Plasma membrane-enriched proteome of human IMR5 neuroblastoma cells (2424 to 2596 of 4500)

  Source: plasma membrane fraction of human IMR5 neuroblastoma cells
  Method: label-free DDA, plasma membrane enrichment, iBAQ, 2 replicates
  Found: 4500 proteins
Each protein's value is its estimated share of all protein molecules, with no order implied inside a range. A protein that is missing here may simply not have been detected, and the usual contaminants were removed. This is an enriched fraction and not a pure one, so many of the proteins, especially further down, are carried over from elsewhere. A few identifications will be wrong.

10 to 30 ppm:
  ACADM Medium-chain specific acyl-CoA dehydrogenase, mitochondrial [P11310] [annotated in: mitochondrion]
  ACAT1 Acetyl-CoA acetyltransferase, mitochondrial [P24752] [annotated in: mitochondrion]
  ACBD5 Acyl-CoA-binding domain-containing protein 5 [Q5T8D3] [annotated in: peroxisome]
  ACOT8 Acyl-coenzyme A thioesterase 8 [O14734] [annotated in: peroxisome]
  ACTR1B Beta-centractin [P42025] [annotated in: cytoplasm and cytoskeleton]
  AFDN Afadin [P55196] [annotated in: cell junction and adherens junction]
  AGFG1 Arf-GAP domain and FG repeat-containing protein 1 [P52594] [annotated in: nucleus and cytoplasmic vesicle]
  ALDH18A1 Delta-1-pyrroline-5-carboxylate synthase [P54886] [annotated in: mitochondrion]
  ALG11 GDP-Man:Man(3)GlcNAc(2)-PP-Dol alpha-1,2-mannosyltransferase [Q2TAA5] [annotated in: endoplasmic reticulum]
  ALK ALK tyrosine kinase receptor [Q9UM73] [annotated in: cell membrane]
  ANKH Mineralization regulator ANKH [Q9HCJ1] [annotated in: cell membrane]
  AP3D1 AP-3 complex subunit delta-1 [O14617] [annotated in: cytoplasm and Golgi]
  ARL13B ADP-ribosylation factor-like protein 13B [Q3SXY8] [annotated in: cell projection and cilium membrane]
  ARL6IP6 ADP-ribosylation factor-like protein 6-interacting protein 6 [Q8N6S5] [annotated in: nucleus]
  ASF1A Histone chaperone ASF1A [Q9Y294] [annotated in: nucleus and chromosome]
  ATP13A3 Polyamine-transporting ATPase 13A3 [Q9H7F0] [annotated in: recycling endosome membrane and early endosome membrane]
  AVL9 Late secretory pathway protein AVL9 homolog [Q8NBF6] [annotated in: recycling endosome and membrane]
  BCL2 Apoptosis regulator Bcl-2 [P10415] [annotated in: mitochondrion and nucleus]
  BCLAF1 Bcl-2-associated transcription factor 1 [Q9NYF8] [annotated in: cytoplasm and nucleus]
  BOP1 Ribosome biogenesis protein BOP1 [Q14137] [annotated in: nucleus and nucleolus]
  BPNT1 3'(2'),5'-bisphosphate nucleotidase 1 [O95861]
  C1orf43 Protein C1orf43 [Q9BWL3] [annotated in: membrane and Golgi]
  CA12 Carbonic anhydrase 12 [O43570] [annotated in: membrane and cell membrane]
  CABLES1 CDK5 and ABL1 enzyme substrate 1 [Q8TDN4] [annotated in: nucleus and cytoplasm]
  CARM1 Histone-arginine methyltransferase CARM1 [Q86X55] [annotated in: nucleus and cytoplasm]
  CCDC51 Mitochondrial potassium channel [Q96ER9] [annotated in: mitochondrion]
  CCDC90B Coiled-coil domain-containing protein 90B, mitochondrial [Q9GZT6] [annotated in: mitochondrion]
  CHD4 Chromodomain-helicase-DNA-binding protein 4 [Q14839] [annotated in: nucleus and cytoplasm]
  CHTOP Chromatin target of PRMT1 protein [Q9Y3Y2] [annotated in: nucleus and nucleolus]
  CNOT7 CCR4-NOT transcription complex subunit 7 [Q9UIV1] [annotated in: nucleus and cytoplasm]
  CNOT9 CCR4-NOT transcription complex subunit 9 [Q92600] [annotated in: nucleus and cytoplasm]
  COPS2 COP9 signalosome complex subunit 2 [P61201] [annotated in: cytoplasm and nucleus]
  CRACR2A EF-hand calcium-binding domain-containing protein 4B [Q9BSW2] [annotated in: cytoplasm and cytoskeleton]
  CYBRD1 Plasma membrane ascorbate-dependent reductase CYBRD1 [Q53TN4] [annotated in: cell membrane and apical cell membrane]
  CYFIP2 Cytoplasmic FMR1-interacting protein 2 [Q96F07] [annotated in: cytoplasm and nucleus]
  DDX47 Probable ATP-dependent RNA helicase DDX47 [Q9H0S4] [annotated in: nucleus and nucleolus]
  DECR1 2,4-dienoyl-CoA reductase [(3E)-enoyl-CoA-producing], mitochondrial [Q16698] [annotated in: mitochondrion]
  DESI2 Deubiquitinase DESI2 [Q9BSY9] [annotated in: cytoplasm]
  DIPK1B Divergent protein kinase domain 1B [Q5VUD6] [annotated in: endoplasmic reticulum]
  DNAJC16 DnaJ homolog subfamily C member 16 [Q9Y2G8] [annotated in: endoplasmic reticulum]
  DPY30 Protein dpy-30 homolog [Q9C005] [annotated in: nucleus and Golgi]
  DRG1 Developmentally-regulated GTP-binding protein 1 [Q9Y295] [annotated in: nucleus and cytoplasm]
  DUSP12 Dual specificity protein phosphatase 12 [Q9UNI6] [annotated in: nucleus and cytoplasm]
  ECPAS Proteasome adapter and scaffold protein ECM29 [Q5VYK3] [annotated in: endoplasmic reticulum and endosome]
  EDC4 Enhancer of mRNA-decapping protein 4 [Q6P2E9] [annotated in: cytoplasm and p-body]
  EEA1 Early endosome antigen 1 [Q15075] [annotated in: cytoplasm and early endosome membrane]
  EHD1 EH domain-containing protein 1 [Q9H4M9] [annotated in: recycling endosome membrane and early endosome membrane]
  EIF2A Eukaryotic translation initiation factor 2A [Q9BY44]
  EIF4A2 Eukaryotic initiation factor 4A-II [Q14240]
  EPHB3 Ephrin type-B receptor 3 [P54753] [annotated in: cell membrane and cell projection]
  EPS15L1 Epidermal growth factor receptor substrate 15-like 1 [Q9UBC2] [annotated in: cell membrane and nucleus]
  EWSR1 RNA-binding protein EWS [Q01844] [annotated in: nucleus and cytoplasm]
  EXOC5 Exocyst complex component 5 [O00471] [annotated in: cytoplasm and midbody]
  FAM163A Protein FAM163A [Q96GL9] [annotated in: membrane]
  FAR1 Fatty acyl-CoA reductase 1 [Q8WVX9] [annotated in: peroxisome]
  FASTKD3 FAST kinase domain-containing protein 3, mitochondrial [Q14CZ7] [annotated in: mitochondrion]
  FBLL1 RNA 2'-O-methyltransferase FBLL1 [A6NHQ2] [annotated in: nucleus and nucleolus]
  FKBP7 Peptidyl-prolyl cis-trans isomerase FKBP7 [Q9Y680] [annotated in: endoplasmic reticulum]
  FLYWCH2 FLYWCH family member 2 [Q96CP2]
  GALNT1 Polypeptide N-acetylgalactosaminyltransferase 1 [Q10472] [annotated in: Golgi and secreted]
  GEMIN5 Gem-associated protein 5 [Q8TEQ6] [annotated in: nucleus and nucleoplasm]
  GET1 Guided entry of tail-anchored proteins factor 1 [O00258] [annotated in: endoplasmic reticulum]
  GET4 Golgi to ER traffic protein 4 homolog [Q7L5D6] [annotated in: cytoplasm and cytosol]
  GGA2 ADP-ribosylation factor-binding protein GGA2 [Q9UJY4] [annotated in: Golgi and endosome membrane]
  GGT7 Glutathione hydrolase 7 [Q9UJ14] [annotated in: membrane]
  GLE1 mRNA export factor GLE1 [Q53GS7] [annotated in: nucleus and cytoplasm]
  GORASP2 Golgi reassembly-stacking protein 2 [Q9H8Y8] [annotated in: Golgi and endoplasmic reticulum]
  GPHN Gephyrin [Q9NQX3] [annotated in: postsynaptic cell membrane and cell membrane]
  GPRC5C G-protein coupled receptor family C group 5 member C [Q9NQ84] [annotated in: cell membrane and cytoplasmic vesicle membrane]
  GRM8 Metabotropic glutamate receptor 8 [O00222] [annotated in: cell membrane]
  GRWD1 Glutamate-rich WD repeat-containing protein 1 [Q9BQ67] [annotated in: nucleus and nucleolus]
  HSPBP1 Hsp70-binding protein 1 [Q9NZL4]
  IDI1 Isopentenyl-diphosphate Delta-isomerase 1 [Q13907] [annotated in: peroxisome]
  IPO4 Importin-4 [Q8TEX9] [annotated in: cytoplasm and nucleus]
  ITPR1 Inositol 1,4,5-trisphosphate-gated calcium channel ITPR1 [Q14643] [annotated in: endoplasmic reticulum and cytoplasmic vesicle]
  KARS1 Lysine--tRNA ligase [Q15046] [annotated in: cytoplasm and cytosol]
  KIT Mast/stem cell growth factor receptor Kit [P10721] [annotated in: cell membrane and cytoplasm]
  LGMN Legumain [Q99538] [annotated in: lysosome]
  LHFPL2 LHFPL tetraspan subfamily member 2 protein [Q6ZUX7] [annotated in: membrane]
  LONP1 Lon protease homolog, mitochondrial [P36776] [annotated in: mitochondrion]
  LPL Lipoprotein lipase [P06858] [annotated in: cell membrane and secreted]
  LRATD1 Protein LRATD1 [Q96KN4] [annotated in: cytoplasm]
  LSM1 U6 snRNA-associated Sm-like protein LSm1 [O15116] [annotated in: cytoplasm and p-body]
  LSM10 U7 snRNA-associated Sm-like protein LSm10 [Q969L4] [annotated in: nucleus]
  MAP4 Microtubule-associated protein 4 [P27816] [annotated in: cytoplasm and cytoskeleton]
  MARK3 MAP/microtubule affinity-regulating kinase 3 [P27448] [annotated in: cell membrane and cell projection]
  MCM2 DNA replication licensing factor MCM2 [P49736] [annotated in: nucleus and chromosome]
  MCM4 DNA replication licensing factor MCM4 [P33991] [annotated in: nucleus and chromosome]
  MCM6 DNA replication licensing factor MCM6 [Q14566] [annotated in: nucleus and chromosome]
  MCM7 DNA replication licensing factor MCM7 [P33993] [annotated in: nucleus and chromosome]
  MGAT1 Alpha-1,3-mannosyl-glycoprotein 2-beta-N-acetylglucosaminyltransferase [P26572] [annotated in: Golgi and cytoplasm]
  MGRN1 E3 ubiquitin-protein ligase MGRN1 [O60291] [annotated in: early endosome and cytoplasm]
  MICU2 Calcium uptake protein 2, mitochondrial [Q8IYU8] [annotated in: mitochondrion]
  MPST 3-mercaptopyruvate sulfurtransferase [P25325] [annotated in: cytoplasm and mitochondrion]
  MPV17 Mitochondrial inner membrane protein Mpv17 [P39210] [annotated in: mitochondrion]
  MRPL18 Large ribosomal subunit protein uL18m [Q9H0U6] [annotated in: mitochondrion]
  MRPL24 Large ribosomal subunit protein uL24m [Q96A35] [annotated in: mitochondrion]
  MRPL38 Large ribosomal subunit protein mL38 [Q96DV4] [annotated in: mitochondrion]
  MRPL42 Large ribosomal subunit protein mL42 [Q9Y6G3] [annotated in: mitochondrion]
  MRPS11 Small ribosomal subunit protein uS11m [P82912] [annotated in: mitochondrion]
  MSI2 RNA-binding protein Musashi homolog 2 [Q96DH6] [annotated in: cytoplasm]
  MSTO1 Protein misato homolog 1 [Q9BUK6] [annotated in: mitochondrion and cytoplasm]
  MYO19 Unconventional myosin-XIX [Q96H55] [annotated in: mitochondrion and cytoplasm]
  NAPB Beta-soluble NSF attachment protein [Q9H115] [annotated in: membrane]
  NCEH1 Neutral cholesterol ester hydrolase 1 [Q6PIU2] [annotated in: cell membrane and microsome]
  NEFM Neurofilament medium polypeptide [P07197] [annotated in: cytoplasm and cytoskeleton]
  NME3 Nucleoside diphosphate kinase 3 [Q13232] [annotated in: mitochondrion and cytoplasm]
  NSUN2 RNA cytosine C(5)-methyltransferase NSUN2 [Q08J23] [annotated in: nucleus and nucleolus]
  NTMT1 N-terminal Xaa-Pro-Lys N-methyltransferase 1 [Q9BV86] [annotated in: nucleus]
  NUP188 Nucleoporin NUP188 [Q5SRE5] [annotated in: nucleus and nuclear pore complex]
  NUP43 Nucleoporin Nup43 [Q8NFH3] [annotated in: chromosome and centromere]
  OMA1 Metalloendopeptidase OMA1, mitochondrial [Q96E52] [annotated in: mitochondrion]
  P3H1 Prolyl 3-hydroxylase 1 [Q32P28] [annotated in: endoplasmic reticulum and secreted]
  PDIA5 Protein disulfide-isomerase A5 [Q14554] [annotated in: endoplasmic reticulum]
  PEX16 Peroxisomal membrane protein PEX16 [Q9Y5Y5] [annotated in: peroxisome]
  PFDN1 Prefoldin subunit 1 [O60925]
  PIN4 Peptidyl-prolyl cis-trans isomerase NIMA-interacting 4 [Q9Y237] [annotated in: nucleus and nucleolus]
  PKN2 Serine/threonine-protein kinase N2 [Q16513] [annotated in: cytoplasm and nucleus]
  PLCB3 1-phosphatidylinositol 4,5-bisphosphate phosphodiesterase beta-3 [Q01970] [annotated in: cytoplasm and membrane]
  PLPPR4 Phospholipid phosphatase-related protein type 4 [Q7Z2D5] [annotated in: postsynaptic density membrane]
  POLR1C DNA-directed RNA polymerases I and III subunit RPAC1 [O15160] [annotated in: nucleus and nucleolus]
  PPP2R5D Serine/threonine-protein phosphatase 2A 56 kDa regulatory subunit delta isoform [Q14738] [annotated in: cytoplasm and nucleus]
  PRKAA1 5'-AMP-activated protein kinase catalytic subunit alpha-1 [Q13131] [annotated in: cytoplasm and nucleus]
  PRKAB1 5'-AMP-activated protein kinase subunit beta-1 [Q9Y478]
  PRKAB2 5'-AMP-activated protein kinase subunit beta-2 [O43741]
  PRKAG1 5'-AMP-activated protein kinase subunit gamma-1 [P54619]
  PRPF31 U4/U6 small nuclear ribonucleoprotein Prp31 [Q8WWY3] [annotated in: nucleus and cajal body]
  PSD3 PH and SEC7 domain-containing protein 3 [Q9NYI0] [annotated in: cell membrane and cell projection]
  PSMD14 26S proteasome non-ATPase regulatory subunit 14 [O00487]
  PYM1 Partner of Y14 and mago [Q9BRP8] [annotated in: cytoplasm and nucleus]
  QARS1 Glutamine--tRNA ligase [P47897] [annotated in: cytoplasm and cytosol]
  RAB27B Ras-related protein Rab-27B [O00194] [annotated in: membrane and late endosome]
  RAB30 Ras-related protein Rab-30 [Q15771] [annotated in: membrane and Golgi]
  RBM28 RNA-binding protein 28 [Q9NW13] [annotated in: nucleus and nucleolus]
  RCC1 Regulator of chromosome condensation [P18754] [annotated in: nucleus and chromosome]
  RETSAT All-trans-retinol 13,14-reductase [Q6NUM9] [annotated in: endoplasmic reticulum]
  RGS19 Regulator of G-protein signaling 19 [P49795] [annotated in: membrane]
  ROBO1 Roundabout homolog 1 [Q9Y6N7] [annotated in: cell membrane and cell projection]
  RPRD1B Regulation of nuclear pre-mRNA domain-containing protein 1B [Q9NQG5] [annotated in: nucleus]
  RRP1B Ribosomal RNA processing protein 1 homolog B [Q14684] [annotated in: nucleus and nucleolus]
  SDHD Succinate dehydrogenase [ubiquinone] cytochrome b small subunit, mitochondrial [O14521] [annotated in: mitochondrion]
  SEC22A Vesicle-trafficking protein SEC22a [Q96IW7] [annotated in: endoplasmic reticulum]
  SEPTIN10 Septin-10 [Q9P0V9] [annotated in: cytoplasm and cytoskeleton]
  SEPTIN3 Neuronal-specific septin-3 [Q9UH03] [annotated in: cytoplasm and cytoskeleton]
  SH3BP4 SH3 domain-binding protein 4 [Q9P0V3] [annotated in: membrane and clathrin-coated pit]
  SH3GLB1 Endophilin-B1 [Q9Y371] [annotated in: cytoplasm and Golgi]
  SLC25A25 Mitochondrial adenyl nucleotide antiporter SLC25A25 [Q6KCM7] [annotated in: mitochondrion]
  SLC26A11 Sodium-independent sulfate anion transporter [Q86WA9] [annotated in: cell membrane and lysosome]
  SLC49A4 Solute carrier family 49 member 4 [Q96SL1] [annotated in: lysosome]
  SLC50A1 Sugar transporter SWEET1 [Q9BRV3] [annotated in: Golgi and cell membrane]
  SNX1 Sorting nexin-1 [Q13596] [annotated in: endosome membrane and Golgi]
  SNX6 Sorting nexin-6 [Q9UNH7] [annotated in: early endosome and early endosome membrane]
  SNX9 Sorting nexin-9 [Q9Y5X1] [annotated in: cytoplasmic vesicle membrane and cell membrane]
  SPART Spartin [Q8N0X7] [annotated in: cytoplasm and midbody]
  TAX1BP1 Tax1-binding protein 1 [Q86VP1] [annotated in: cytoplasm and mitochondrion]
  TBRG4 FAST kinase domain-containing protein 4 [Q969Z0] [annotated in: mitochondrion]
  THRAP3 Thyroid hormone receptor-associated protein 3 [Q9Y2W1] [annotated in: nucleus and nucleoplasm]
  TMEM268 Transmembrane protein 268 [Q5VZI3] [annotated in: cell membrane]
  TMEM65 Transmembrane protein 65 [Q6PI78] [annotated in: cell membrane and mitochondrion]
  TMEM9B Transmembrane protein 9B [Q9NQ34] [annotated in: lysosome and early endosome membrane]
  TRAPPC3 Trafficking protein particle complex subunit 3 [O43617] [annotated in: Golgi and endoplasmic reticulum]
  TRAPPC5 Trafficking protein particle complex subunit 5 [Q8IUR0] [annotated in: Golgi and endoplasmic reticulum]
  TRIM25 E3 ubiquitin/ISG15 ligase TRIM25 [Q14258] [annotated in: cytoplasm and stress granule]
  TSPAN33 Tetraspanin-33 [Q86UF1] [annotated in: cell membrane and cell junction]
  TTC4 Tetratricopeptide repeat protein 4 [O95801] [annotated in: nucleus and nucleoplasm]
  TYMS Thymidylate synthase [P04818] [annotated in: nucleus and cytoplasm]
  UBXN1 UBX domain-containing protein 1 [Q04323] [annotated in: cytoplasm]
  UCHL3 Ubiquitin carboxyl-terminal hydrolase isozyme L3 [P15374] [annotated in: cytoplasm]
  UGP2 UTP--glucose-1-phosphate uridylyltransferase [Q16851] [annotated in: cytoplasm]
  WARS1 Tryptophan--tRNA ligase, cytoplasmic [P23381] [annotated in: cytoplasm]
  ZNF428 Zinc finger protein 428 [Q96B54]
  ZNRD2 Protein ZNRD2 [O60232] [annotated in: cytoplasm]
  ZYX Zyxin [Q15942] [annotated in: cytoplasm and cytoskeleton]